FTN_0094 (Transcriptional regulator, LysR family), Francisella tularensis [A0Q440]

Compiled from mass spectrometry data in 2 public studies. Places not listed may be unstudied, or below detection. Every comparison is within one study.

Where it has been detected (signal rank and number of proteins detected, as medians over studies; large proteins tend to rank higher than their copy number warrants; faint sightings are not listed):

* cultured cells  no. 680 of 1300 (1 study)

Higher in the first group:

* lpxD1 null mutant vs wild type, both at 18 °C — membrane-enriched fraction of Francisella tularensis subsp. novicida U112 cultures — 2.5-fold (n=3)
* lpxD1 null mutant vs wild type, both at 21 °C — membrane-enriched fraction of Francisella tularensis subsp. novicida U112 cultures — 2.7-fold (n=3)
* lpxD1 null mutant vs wild type, both at 25 °C — membrane-enriched fraction of Francisella tularensis subsp. novicida U112 cultures — 2.4-fold (n=3)